# Blk (Tyrosine-protein kinase Blk) in Mus musculus

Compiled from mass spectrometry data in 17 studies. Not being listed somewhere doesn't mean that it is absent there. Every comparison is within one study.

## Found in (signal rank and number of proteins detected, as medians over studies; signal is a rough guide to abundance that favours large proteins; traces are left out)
* γδT17 cells	rank 810 of 6100 (1 study)
* B cells	rank 1500 of 6800 (2 studies, 1200 to 1700)
* spleen B cells	rank 1800 of 5900 (2 studies, 1600 to 2000)
* marginal zone B cells	rank 2100 of 4900 (1 study)
* splenic marginal zone B cells	rank 2100 of 4900 (1 study)
* bone marrow pro/pre-B cells	rank 2000 of 4200 (1 study)
* activated B cells	rank 2800 of 7800 (2 studies, 2100 to 3500)
* T cells	rank 2700 of 6100 (1 study)
* spleen	rank 3500 of 8200 (4 studies, 1900 to 5800)
* peritoneal exudate cells	rank 3000 of 4700 (1 study)
* peritoneal mast cells	rank 3300 of 4700 (1 study)
* CD4+ T cells	rank 4900 of 7100 (1 study)
* thymus	rank 5300 of 8000 (1 study)

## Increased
* rapamycin vs no rapamycin, both with anti-IgM + anti-CD40 + IL-4 [primary B cells from mouse lymph nodes, activated in culture]: 1.5× (n=3)
* DSS colitis day 10 vs healthy [decellularized extracellular matrix of colon from mice]: 4.1× (n=5)
* 4 weeks vs 1 week of age [spleen of C57BL/6J mice]: 2× (n=10)

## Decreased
* LPS + IL-4 stimulation vs naive [primary B cells from mouse lymph nodes, activated in culture]: 3.1× (n=3)
* activated vs naive [primary B cells from mouse lymph nodes]: 1.9× (n=3)
* LPS and IL-4 (24 h) vs naive [CD19+ B cells sorted from lymph nodes of adult C57BL/6 mice]: 2.8× (n=3)
* anti-CD40 + IL-4 (40 h) vs naive [B cells purified from lymph nodes of adult C57BL/6 mice]: 3.9× (n=3)
* anti-IgM (40 h) vs naive [B cells purified from lymph nodes of adult C57BL/6 mice]: 2.6× (n=3)
* anti-IgM + anti-CD40 (40 h) vs naive [B cells purified from lymph nodes of adult C57BL/6 mice]: 3.3× (n=3)
* anti-IgM + anti-CD40 + IL-4 (40 h) vs naive [B cells purified from lymph nodes of adult C57BL/6 mice]: 4.8× (n=3)
* anti-IgM + IL-4 (40 h) vs naive [B cells purified from lymph nodes of adult C57BL/6 mice]: 4.7× (n=3)
* bispecific anti-sclerostin/DKK1 antibody vs vehicle, in chronic kidney disease mice [tibial bone marrow of adult male C57BL/6JCrl mice]: 1.9× (n=5)